== Bcl10, B-cell lymphoma/leukemia 10 in Rattus norvegicus ==

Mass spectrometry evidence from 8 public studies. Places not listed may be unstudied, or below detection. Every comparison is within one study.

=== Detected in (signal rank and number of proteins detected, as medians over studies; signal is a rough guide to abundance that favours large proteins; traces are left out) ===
  INS-1 832/13 cells	no. 2100 of 3200 (1 study)
  spinal cord	no. 3500 of 7100 (1 study)
  kidney	no. 4200 of 7600 (2 studies, 3700 to 4800)
  heart primordium	no. 4200 of 7200 (1 study)
  primitive heart tube	no. 4400 of 7100 (1 study)
  neurointermediate lobe of pituitary	no. 4800 of 7800 (1 study)
  INS-1E cells	no. 6600 of 10000 (1 study)

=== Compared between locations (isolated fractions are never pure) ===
  cytoplasm vs total lysate [Rattus norvegicus INS-1E cells]: 2.6x higher (n=3)

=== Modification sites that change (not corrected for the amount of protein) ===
  S138 phosphorylation (Q9QYN5): hyperosmotic stress vs untreated [differentiated rat L6 myotubes]: 1.9x higher (n=3)